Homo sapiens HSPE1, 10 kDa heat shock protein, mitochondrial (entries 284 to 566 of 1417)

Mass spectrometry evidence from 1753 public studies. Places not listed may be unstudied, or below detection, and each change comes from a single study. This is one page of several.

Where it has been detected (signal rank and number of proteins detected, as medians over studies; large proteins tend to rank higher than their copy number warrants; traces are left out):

- MNT-1 cells — #100 of 5800 (2 studies, 15 to 190)
- SW480 cells — #110 of 6500 (9 studies, middle half 33 to 140)
- HepAD38 cells — #90 of 4400 (1 study)
- H4 cells — #98 of 5100 (1 study)
- N/TERT-1 keratinocytes — #110 of 6900 (1 study)
- SK-HEP-1 cells — #83 of 3600 (1 study)
- KM12 cells — #100 of 5500 (2 studies, 16 to 190)
- IMR-90 cells — #120 of 7500 (1 study)
- cerebral organoids — #100 of 5400 (9 studies, middle half 76 to 190)
- BT-474 cells — #110 of 5800 (4 studies, 24 to 230)
- pancreatic ductal adenocarcinoma xenograft (Homo sapiens with Mus musculus) — #75 of 2800 (1 study)
- Capan-2 cells — #70 of 2400 (3 studies, 69 to 83)
- dorsolateral prefrontal cortex — #76 of 2800 (1 study)
- U2OS cells — #100 of 4800 (20 studies, middle half 29 to 260)
- imBMEP-A cells — #85 of 3500 (1 study)
- skin tumor — #120 of 6500 (1 study)
- esophagus — #98 of 4600 (4 studies, 37 to 410)
- brain organoids (Homo sapiens with Oropouche virus) — #100 of 5200 (1 study)
- SK-OV-3 cells — #85 of 3400 (6 studies, 10 to 340)
- aortic endothelial cells — #110 of 6100 (2 studies, 50 to 180)
- PNT1A cells — #110 of 5300 (1 study)
- AsPC-1 cells — #92 of 4000 (3 studies, 37 to 100)
- VCaP cells — #120 of 6300 (2 studies, 92 to 140)
- DKFZ-BT66 cells — #110 of 5700 (1 study)
- middle temporal gyrus — #84 of 3200 (1 study)
- breast cell lines — #72 of 2300 (1 study)
- testicular peritubular cells — #76 of 2600 (2 studies, 72 to 79)
- pancreatic duct-like organoids — #110 of 5200 (2 studies, 68 to 150)
- SK-N-SH cells (Homo sapiens with Japanese encephalitis virus) — #85 of 3200 (1 study)
- MCF7 cells — #96 of 4100 (38 studies, middle half 47 to 170)
- skin organoid epidermis — #130 of 7100 (1 study)
- Flp-In T-REx 293 cells — #140 of 8300 (1 study)
- 786-O cells — #61 of 1600 (3 studies, 20 to 430)
- T cells — #93 of 3700 (7 studies, 44 to 480)
- colorectal cancer organoids — #100 of 4600 (4 studies, 33 to 270)
- bone marrow leukemic blasts — #71 of 2200 (1 study)
- synovial fibroblasts — #71 of 2200 (3 studies, 60 to 470)
- iPSC-derived cardiomyocytes — #100 of 4600 (8 studies, middle half 62 to 140)
- SK-N-SH cells (Homo sapiens with West Nile virus) — #87 of 3200 (1 study)
- MDA-MB-468 cells — #120 of 5600 (5 studies, 92 to 450)
- DU145 cells — #120 of 6200 (2 studies, 94 to 150)
- ECRF24 cells — #90 of 3300 (1 study)
- Ewing sarcoma xenograft tumors (Homo sapiens with Mus musculus) — #120 of 5600 (1 study)
- THP-1 cells (Homo sapiens with Mycobacterium marinum) — #87 of 3100 (1 study)
- choroid plexus organoids — #130 of 6300 (1 study)
- Burkitt lymphoma tumor — #110 of 4900 (1 study)
- high-grade glioma — #94 of 3500 (2 studies, 82 to 110)
- alveolar type 2 epithelial cells — #82 of 2600 (1 study)
- bronchial epithelial cells — #98 of 3700 (3 studies, 53 to 1100)
- pancreatic neuroendocrine neoplasm — #140 of 7000 (1 study)
- rectal cancer — #100 of 4000 (1 study)
- Caco-2 cells (Homo sapiens with Severe acute respiratory syndrome coronavirus 2) — #120 of 5100 (4 studies, 15 to 410)
- differentiated neural progenitor cells — #130 of 5900 (1 study)
- MelJuSo cells — #120 of 5000 (2 studies, 75 to 160)
- 143B cells — #110 of 4500 (1 study)
- liver — #110 of 4700 (21 studies, middle half 71 to 260)
- NUGC cells — #79 of 2200 (1 study)
- vertebra bone marrow — #120 of 5400 (1 study)
- PC-3 cells — #130 of 6400 (9 studies, middle half 57 to 400)
- coronary artery endothelial cells — #110 of 3900 (4 studies, 43 to 870)
- intestinal organoid monolayers (Homo sapiens with microbial community) — #140 of 6300 (1 study)
- OVCAR-8 cells — #130 of 6000 (3 studies, 65 to 570)
- BEAS-2B cells — #86 of 2500 (3 studies, 61 to 700)
- prostate tumor orthograft (Homo sapiens with Mus musculus) — #94 of 3000 (1 study)
- hepatocytes — #100 of 3500 (7 studies, 7 to 190)
- interventricular septum — #130 of 5400 (1 study)
- LUHMES cells — #120 of 4700 (2 studies, 35 to 210)
- HaCaT cells (Homo sapiens with Human alphaherpesvirus 1) — #130 of 5800 (1 study)
- hepatocyte spheroids — #100 of 3200 (3 studies, 48 to 150)
- kidney — #92 of 2700 (10 studies, middle half 60 to 140)
- ChiPS4 cells — #110 of 3900 (1 study)
- OCI-AML2 cells — #130 of 5200 (2 studies, 26 to 240)
- cerebral cortex — #120 of 4600 (6 studies, 14 to 260)
- LM3 cells — #130 of 5300 (1 study)
- substantia nigra — #100 of 3200 (4 studies, 36 to 300)
- iPSC-derived astrocytes (Homo sapiens with JC polyomavirus) — #160 of 7600 (1 study)
- cortical organoids — #130 of 4800 (5 studies, 82 to 600)
- ovarian tumor — #160 of 7300 (3 studies, 57 to 210)
- PLB-985 cells — #140 of 5900 (1 study)
- cortical neurons — #87 of 2200 (1 study)
- HPAC cells — #92 of 2400 (3 studies, 70 to 190)
- cultured cancer cells — #170 of 8300 (1 study)
- CD34+ hematopoietic stem/progenitor cells — #160 of 7000 (1 study)
- HCC827 cells — #130 of 4500 (2 studies, 64 to 190)
- A-498 cells — #140 of 5300 (2 studies, 97 to 190)
- HaCaT cells — #94 of 2300 (10 studies, middle half 78 to 130)
- epidermis of skin equivalent — #120 of 3700 (1 study)
- A549-ACE2 cells (Homo sapiens with Severe acute respiratory syndrome coronavirus 2) — #150 of 5700 (3 studies, 81 to 710)
- 1321N1 cells — #200 of 11000 (1 study)
- adrenal medulla — #97 of 2400 (1 study)
- hippocampus — #130 of 4100 (4 studies, 90 to 220)
- microglia — #170 of 7200 (1 study)
- left atrium — #140 of 5300 (1 study)
- iPSC-derived neurons — #160 of 6800 (6 studies, 68 to 1000)
- A549-ACE2 cells — #150 of 5700 (3 studies, 75 to 580)
- glioblastoma tumor — #110 of 3100 (1 study)
- teratoma — #120 of 3400 (1 study)
- CCRF-CEM cells — #120 of 3600 (1 study)
- cholangiocytes — #180 of 7500 (1 study)
- CFPAC-1 cells — #95 of 2200 (2 studies, 85 to 100)
- kidney tubulointerstitium — #170 of 6800 (1 study)
- HPB-ALL cells — #120 of 3200 (1 study)
- T47D cells — #130 of 4300 (8 studies, middle half 62 to 250)
- KKU-100 cells — #23 of 130 (1 study)
- GSC456 glioblastoma stem cells — #170 of 7000 (1 study)
- neuroblastoma cells — #81 of 1600 (3 studies, 39 to 140)
- pericytes — #160 of 6500 (1 study)
- MOLT-4 cells — #150 of 5600 (2 studies, 82 to 220)
- A549 cells (Homo sapiens with Simian adenovirus Y25 with Severe acute respiratory syndrome coronavirus 2) — #170 of 6400 (1 study)
- iPSC-derived microglia — #140 of 4800 (4 studies, 94 to 330)
- RKO cells — #150 of 5200 (9 studies, middle half 98 to 360)
- SKM-1 cells — #160 of 6000 (1 study)
- HPAF-II cells — #110 of 2700 (3 studies, 49 to 120)
- ALL-SIL cells — #120 of 3300 (1 study)
- iPSC-derived endothelial cells — #170 of 6700 (1 study)
- cultured breast cell line — #180 of 6900 (1 study)
- LS1034 cells — #190 of 7900 (1 study)
- pelvis bone marrow — #160 of 5500 (1 study)
- MEL202 R625G-DEG cells — #190 of 7900 (1 study)
- A1847 cells — #140 of 4400 (1 study)
- myocardium — #110 of 2800 (1 study)
- left ventricle — #150 of 5000 (5 studies, 100 to 990)
- induced regulatory T cells — #130 of 3500 (1 study)
- glioblastoma — #130 of 3400 (8 studies, middle half 77 to 270)
- hippocampal graft (Homo sapiens with Mus musculus) — #190 of 7600 (1 study)
- endometrium — #140 of 4000 (1 study)
- skin-derived mast cells — #140 of 4100 (1 study)
- MOLT-16 cells — #130 of 3400 (1 study)
- brown adipocytes — #120 of 3100 (1 study)
- CD8+ T cell clones — #120 of 2800 (1 study)
- BT-549 cells — #170 of 5900 (4 studies, 92 to 330)
- CD4+CCR6+ T cells — #160 of 5000 (1 study)
- skeletal muscle organoids — #68 of 920 (1 study)
- SIG-M5 cells — #170 of 5800 (1 study)
- PeTa cells — #140 of 3700 (1 study)
- activated CD4+ T cells — #130 of 3400 (1 study)
- Huh7 cells (Homo sapiens with Severe acute respiratory syndrome coronavirus 2) — #180 of 5900 (2 studies, 24 to 330)
- MDA-MB-231 cells — #150 of 4100 (40 studies, middle half 83 to 230)
- pelvis — #170 of 5400 (1 study)
- umbilical cord blood — #110 of 2200 (1 study)
- UPMD2 cells — #130 of 3200 (1 study)
- neural stem cell spheroids — #120 of 2600 (1 study)
- regulatory T cells — #130 of 3100 (1 study)
- keratinocytes — #150 of 4100 (6 studies, 65 to 330)
- frontal cortex — #140 of 3500 (6 studies, 17 to 760)
- HT-1080 cells — #170 of 5000 (5 studies, 54 to 660)
- CHME3 cells — #140 of 3800 (1 study)
- 1BR3-hTERT cells — #200 of 7400 (1 study)
- KGN cells — #150 of 4100 (3 studies, 97 to 590)
- Caki-1 cells — #110 of 2200 (3 studies, 62 to 340)
- paraganglioma — #140 of 3500 (1 study)
- conventional CD4+ T cells — #130 of 3000 (1 study)
- HUVEC-CS cells — #180 of 5900 (1 study)
- KG-1 cells — #190 of 6000 (1 study)
- HFFF2 cells (Homo sapiens with Human betaherpesvirus 5) — #200 of 6800 (1 study)
- SiHa cells (Homo sapiens with Human papillomavirus type 16) — #150 of 3900 (1 study)
- ERα-CALUX cells — #170 of 4700 (1 study)
- peripheral blood AML blasts — #180 of 5500 (1 study)
- HSB-2 cells — #140 of 3300 (1 study)
- SK-N-BE(2) cells (Homo sapiens with Human alphaherpesvirus 3) — #180 of 5600 (1 study)
- dermal microvascular endothelial cells — #200 of 6700 (2 studies, 11 to 390)
- WaGa cells (Homo sapiens with Merkel cell polyomavirus) — #160 of 4200 (1 study)
- placenta — #99 of 1600 (3 studies, 42 to 190)
- HPDE cells — #120 of 2500 (1 study)
- RS4;11 cells — #190 of 5800 (1 study)
- intracellular in epithelial cells (Pseudomonas aeruginosa with Homo sapiens) — #160 of 4200 (1 study)
- THP-1 cells (Homo sapiens with Semliki Forest virus) — #180 of 4900 (1 study)
- CD3+ T cells — #140 of 3100 (1 study)
- metastatic tumor — #110 of 2100 (1 study)
- CD4+ T cells — #130 of 2700 (5 studies, 22 to 230)
- breast tumor — #140 of 3200 (9 studies, middle half 70 to 230)
- adipose tissue mast cells — #140 of 3000 (1 study)
- KARPAS-45 cells — #150 of 3400 (1 study)
- articular chondrocytes — #220 of 7200 (1 study)
- endometrial organoids — #83 of 1100 (1 study)
- SNU-423 cells — #210 of 6600 (1 study)
- aortic smooth muscle cells — #190 of 5300 (1 study)
- LOUCY cells — #160 of 3600 (1 study)
- bone marrow — #160 of 3800 (2 studies, 57 to 260)
- brain — #170 of 4300 (6 studies, 49 to 250)
- iPSC-derived myoblasts — #200 of 5700 (1 study)
- WM239A cells — #220 of 7200 (1 study)
- gastric tumor tissue immune cells — #110 of 1600 (1 study)
- iPSC-derived neural cells — #240 of 8300 (1 study)
- RPTEC/TERT1 cells — #150 of 3300 (2 studies, 140 to 170)
- P12-ICHIKAWA cells — #150 of 3300 (1 study)
- NCI-H1650 cells — #150 of 3300 (1 study)
- pancreatic ductal adenocarcinoma cells — #100 of 1400 (1 study)
- skin mast cells — #140 of 2900 (1 study)
- PEER cells — #160 of 3400 (1 study)
- limbal epithelial stem cells — #170 of 4100 (1 study)
- T24 cells — #150 of 3000 (3 studies, 26 to 170)
- peripheral blood leukemia cells — #200 of 5600 (3 studies, 160 to 210)
- amygdala — #110 of 1700 (1 study)
- air-liquid interface bronchial epithelial cultures (Homo sapiens with Rhinovirus C) — #120 of 1900 (1 study)
- medial ganglionic eminence — #76 of 760 (1 study)
- CD8+ T cells — #140 of 2400 (4 studies, 120 to 350)
- head and neck squamous cell carcinoma tumor — #270 of 9200 (1 study)
- MDA-MB-231-LM2 cells — #210 of 5600 (1 study)
- subcutaneous adipose tissue — #160 of 3100 (4 studies, 67 to 430)
- cytotrophoblast progenitor cells — #150 of 2900 (1 study)
- Kasumi-1 cells — #190 of 4500 (3 studies, 39 to 220)
- OSU-CLL cells — #82 of 840 (1 study)
- MKL-1 cells (Homo sapiens with Merkel cell polyomavirus) — #180 of 3900 (1 study)
- TEX cells — #230 of 6800 (1 study)
- UPMM3 cells — #160 of 3200 (1 study)
- brainstem — #180 of 4000 (1 study)
- ovarian clear cell carcinoma cells — #220 of 6100 (1 study)
- differentiated SH-SY5Y cells — #100 of 1300 (1 study)
- HEL92.1.7 cells — #220 of 5800 (1 study)
- dermal lymphatic endothelial cells — #200 of 4600 (1 study)
- epidermal keratinocytes — #160 of 2900 (3 studies, 110 to 220)
- tumor — #230 of 6200 (1 study)
- U-87 MG cells — #210 of 5200 (4 studies, 38 to 870)
- HPNE cells — #150 of 2600 (2 studies, 100 to 190)
- duodenum — #110 of 1300 (2 studies, 73 to 140)
- CA1 region of hippocampus — #210 of 5300 (1 study)
- MKN cells — #140 of 2200 (1 study)
- hTERT RPE-1 cells — #250 of 7100 (3 studies, 240 to 590)
- LN-229 cells — #130 of 2000 (2 studies, 83 to 180)
- MCF7-TR cells — #100 of 1300 (1 study)
- HFF-1 cells (Homo sapiens with Human betaherpesvirus 5) — #210 of 5100 (1 study)
- H226 cells — #170 of 3100 (1 study)
- cerebellar cortex — #100 of 1100 (2 studies, 73 to 130)
- iPSC-derived cardiac cells — #250 of 6800 (1 study)
- NCH82 cells — #160 of 2600 (1 study)
- GP2d cells — #240 of 6200 (1 study)
- trigeminal ganglion — #150 of 2300 (1 study)
- prefrontal cortex — #120 of 1600 (3 studies, 120 to 240)
- right atrium — #220 of 5200 (2 studies, 150 to 300)
- 1411H cells — #140 of 2100 (1 study)
- MM6 cells — #240 of 5900 (1 study)
- epithelial cells — #170 of 2900 (1 study)
- tumor-associated macrophages — #220 of 4700 (2 studies, 5 to 430)
- entorhinal cortex — #220 of 4800 (1 study)
- enteroids — #250 of 6300 (1 study)
- right atrial appendage — #200 of 3900 (1 study)
- colorectal tumor — #200 of 4000 (5 studies, 51 to 700)
- THP-1 macrophages (Homo sapiens with Vaccinia virus) — #270 of 7200 (1 study)
- EOL-1 cells — #250 of 5900 (1 study)
- liver microtissues — #120 of 1300 (1 study)
- A549 cells (Homo sapiens with Severe acute respiratory syndrome coronavirus 2) — #210 of 4100 (4 studies, 110 to 580)
- oocytes — #140 of 1900 (1 study)
- placental villi — #180 of 3200 (1 study)
- dermal fibroblasts — #240 of 5300 (10 studies, middle half 150 to 350)
- cerebellum — #200 of 3700 (5 studies, 120 to 1100)
- oral squamous cell carcinoma — #220 of 4600 (1 study)
- SW1990 cells — #280 of 7000 (1 study)
- hematopoietic stem cells — #200 of 3500 (1 study)
- kidney cortex — #190 of 3100 (3 studies, 140 to 200)
- anterior lens capsule — #250 of 5500 (1 study)
- BJ-5ta cells — #270 of 6400 (1 study)
- PL-21 cells — #250 of 5700 (1 study)
- placental villi (Homo sapiens with Zika virus) — #190 of 3200 (1 study)
- SCC61 cells — #190 of 3300 (1 study)
- oral squamous cell carcinoma tissue — #140 of 1700 (1 study)
- liver spheroids — #210 of 3700 (2 studies, 140 to 270)
- KMS-34 cells — #230 of 4700 (1 study)
- ileum — #200 of 3500 (1 study)
- luminal progenitor cells — #260 of 5800 (1 study)
- H1688 cells — #160 of 2200 (1 study)
- spinal cord — #98 of 820 (1 study)
- occipital cortex — #210 of 3800 (1 study)
- H4 neuroglioma cells — #200 of 3500 (1 study)
- MSTO-211H spheroids — #66 of 360 (1 study)
- SET-2 cells — #270 of 5900 (1 study)
- parietal cortex — #210 of 3700 (1 study)
- PC-3 and PC-3M cells — #180 of 2600 (1 study)
- fibroblasts (Homo sapiens with human cytomegalovirus) — #280 of 6600 (1 study)
- honeycomb cyst airway — #210 of 3500 (1 study)
- ovarian carcinoma — #230 of 4400 (1 study)
- iPSC-derived skeletal muscle cells — #120 of 1200 (1 study)
- OCI-AML5 cells — #270 of 5900 (1 study)
- HSMM-C3 cells — #230 of 4100 (1 study)
- cancer-associated fibroblasts — #290 of 6700 (2 studies, 57 to 530)
- left ventricle myocardium — #150 of 1700 (2 studies, 90 to 210)
- ascending colon — #170 of 2300 (1 study)
- fibroblasts (Homo sapiens with Human betaherpesvirus 5) — #300 of 6900 (1 study)
- bone marrow reticulocytes — #150 of 1700 (1 study)
- sperm — #180 of 2600 (9 studies, middle half 55 to 530)
- thymus — #200 of 3100 (1 study)
- EGI-1 cells — #280 of 5800 (1 study)
- NCI-H292 cells — #160 of 2000 (1 study)